== Small-molecule profile of pig gastrocnemius muscle after saline infusion ==

Pigs fitted with a vascular catheter received a saline infusion as controls in a sepsis model. Medial gastrocnemius muscle was harvested 18 hours later, flash frozen and analysed by untargeted gas chromatography–mass spectrometry after trimethylsilyl derivatization.

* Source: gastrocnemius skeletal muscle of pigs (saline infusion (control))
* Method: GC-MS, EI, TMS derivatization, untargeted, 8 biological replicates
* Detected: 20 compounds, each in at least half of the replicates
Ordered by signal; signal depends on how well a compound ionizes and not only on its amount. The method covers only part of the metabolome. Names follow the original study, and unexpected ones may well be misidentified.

* Carnosine
* Taurine
* Creatinine
* Methyl phosphate
* beta-Alanine
* Pyrophosphate
* 3-Aminoisobutyric acid
* Disaccharide
* Anserine
* Hexose phosphate
* Methionine
* 2-Hydroxyglutaric acid
* Trisaccharide
* Dihydroxyacetone phosphate
* CMP
* Pinitol
* Glutathione
* 4-Hydroxypyridine
* Squalene
* MG 14:0

The dipeptides carnosine and anserine, their precursor beta-alanine, taurine and creatinine are typical of skeletal muscle. Only a small set of annotated metabolites is covered, so common muscle metabolites such as lactate and most amino acids are not detected in this list.